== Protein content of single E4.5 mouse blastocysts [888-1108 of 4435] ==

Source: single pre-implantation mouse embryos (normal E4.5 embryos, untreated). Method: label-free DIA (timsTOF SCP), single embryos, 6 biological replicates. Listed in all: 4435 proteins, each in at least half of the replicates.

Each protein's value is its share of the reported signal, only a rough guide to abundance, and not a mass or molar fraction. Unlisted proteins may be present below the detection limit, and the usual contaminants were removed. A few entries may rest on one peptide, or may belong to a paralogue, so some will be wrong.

Afdn: 210 ppm; Smc1a: 210 ppm; Tnpo1: 210 ppm; Pgam5: 210 ppm; Capn1: 200 ppm; Rpl34: 200 ppm; Mad2l1: 200 ppm; RTRAF: 200 ppm; Pnpo: 200 ppm; Tpr: 200 ppm; Bclaf1: 200 ppm; Oas1e: 200 ppm; Ctnnb1: 200 ppm; Srsf9: 200 ppm; Srprb: 200 ppm; Timd6: 200 ppm; Gstp2: 200 ppm; Pitrm1: 200 ppm; Psmb7: 200 ppm; Farsa: 200 ppm; Mat2b: 200 ppm; Msh2: 200 ppm; Stx3: 200 ppm.
Sptbn1: 200 ppm; Dsg2: 200 ppm; Tubb6: 200 ppm; Lypla1: 200 ppm; Emc8: 200 ppm; Pdcd5: 200 ppm; Aldh6a1: 200 ppm; Aldh7a1: 200 ppm; Myg1: 200 ppm; Poldip2: 200 ppm; Rpl9: 200 ppm; Dsp: 200 ppm; Ndufs2: 200 ppm; Trmt5: 200 ppm; Ppm1a: 200 ppm; Lrrc47: 200 ppm; Rrp12: 200 ppm; Mybbp1a: 200 ppm; Eif2a: 200 ppm; Pdlim7: 200 ppm; Apoo: 200 ppm; P4ha2: 190 ppm; Aldh4a1: 190 ppm.
Trappc8: 190 ppm; Pdcd6ip: 190 ppm; Cxadr: 190 ppm; Hexa: 190 ppm; H1-0: 190 ppm; Naa50: 190 ppm; Nudt5: 190 ppm; Wasf2: 190 ppm; Pym1: 190 ppm; Ap1b1: 190 ppm; Smarce1: 190 ppm; Uggt1: 190 ppm; Cbx5: 190 ppm; Xrn1: 190 ppm; Eif3f: 190 ppm; Macroh2a1: 190 ppm; Arcn1: 190 ppm; Ppif: 190 ppm; Dnmt3b: 190 ppm; Ndufs3: 190 ppm; Pacsin2: 190 ppm; Rpl37a: 190 ppm; Srsf11: 190 ppm.
Msh6: 190 ppm; Grhpr: 190 ppm; Cycs: 190 ppm; Igf2bp3: 190 ppm; Rsl1d1: 190 ppm; Hnrnpll: 190 ppm; Snap23: 190 ppm; Gda: 190 ppm; Puf60: 190 ppm; Ckap4: 180 ppm; Mrps28: 180 ppm; Ddx1: 180 ppm; Uba3: 180 ppm; Nmt1: 180 ppm; Capns1: 180 ppm; Rab5a: 180 ppm; Hcls1: 180 ppm; Pycard: 180 ppm; Prpf6: 180 ppm; Reps1: 180 ppm; Pfdn6: 180 ppm; Gart: 180 ppm; Ubtf: 180 ppm.
Sdha: 180 ppm; Acat2: 180 ppm; Eftud2: 180 ppm; Pdap1: 180 ppm; Cdc37: 180 ppm; Rab10: 180 ppm; Hsd17b4: 180 ppm; Clic1: 180 ppm; Ugdh: 180 ppm; Cwc15: 180 ppm; Psmd1: 180 ppm; Lamb1: 180 ppm; Rpl27a: 180 ppm; Mydgf: 180 ppm; Trnt1: 180 ppm; Rsu1: 180 ppm; Prps1l1: 180 ppm; Got2: 180 ppm; Rif1: 180 ppm; Atp6v0d1: 180 ppm; Bcas2: 180 ppm; Rab5b: 180 ppm; Cbx3: 180 ppm.
Gna11: 180 ppm; Ddx42: 180 ppm; Bacc1: 180 ppm; Hnrnpul2: 180 ppm; Lman1: 180 ppm; Ncln: 180 ppm; Letm1: 180 ppm; Lrrfip1: 170 ppm; Serpinb6: 170 ppm; Flii: 170 ppm; Exosc9: 170 ppm; Mrto4: 170 ppm; Sall4: 170 ppm; Pafah1b1: 170 ppm; Ipo5: 170 ppm; Mdp1: 170 ppm; Smarca5: 170 ppm; Dnttip2: 170 ppm; Eno2: 170 ppm; Ivd: 170 ppm; Sf3b6: 170 ppm; Vapb: 170 ppm; Upf1: 170 ppm.
Cherp: 170 ppm; Phpt1: 170 ppm; Rpl15: 170 ppm; Serpinb6c: 170 ppm; Capn2: 170 ppm; Prps1: 170 ppm; Nampt: 170 ppm; Psmb3: 170 ppm; Edf1: 170 ppm; Actl6a: 170 ppm; Crkl: 170 ppm; Tmed5: 170 ppm; Gak: 170 ppm; Nup98: 170 ppm; Rps11: 170 ppm; Rpl30: 170 ppm; Por: 170 ppm; Napg: 170 ppm; Aifm1: 170 ppm; Ilkap: 170 ppm; Tomm20: 170 ppm; Khdrbs1: 170 ppm; Pgk2: 170 ppm.
Rpl4: 170 ppm; Sptan1: 170 ppm; Dync1li1: 170 ppm; Blvrb: 170 ppm; Dcps: 170 ppm; Ubap2: 170 ppm; Rap2c: 170 ppm; Lmnb2: 170 ppm; Cyb5r3: 170 ppm; Sh3gl1: 160 ppm; Fscn1: 160 ppm; Tjp3: 160 ppm; Fkbp8: 160 ppm; Dnm2: 160 ppm; Smc3: 160 ppm; Rps26: 160 ppm; Csrp2: 160 ppm; Prrc2c: 160 ppm; Ada: 160 ppm; Cryz: 160 ppm; Otub1: 160 ppm; Myh11: 160 ppm; Mycbp: 160 ppm.
Epb41l1: 160 ppm; Adrm1: 160 ppm; Gna13: 160 ppm; Vps29: 160 ppm; Amdhd2: 160 ppm; Ctnna2: 160 ppm; Ppat: 160 ppm; Colgalt1: 160 ppm; Hspbap1: 160 ppm; Tom1: 160 ppm; Nop16: 160 ppm; Cstf1: 160 ppm; Abcf1: 160 ppm; Smarcd2: 160 ppm; Tnks1bp1: 160 ppm; Sub1: 160 ppm; Ndufb8: 160 ppm; Pes1: 160 ppm; Srsf10: 160 ppm; Ddb1: 160 ppm; Scp2: 160 ppm; Mup3: 160 ppm; Ptpa: 160 ppm.
Sec31a: 160 ppm; Gfus: 160 ppm; Plp2: 160 ppm; Tinagl1: 160 ppm; Stub1: 160 ppm; Faf1: 160 ppm; Heatr1: 160 ppm; Smndc1: 160 ppm; Sec61b: 160 ppm; Rpl28: 160 ppm; Ewsr1: 160 ppm; Fnta: 160 ppm; Psme3ip1: 160 ppm; Impa1: 160 ppm.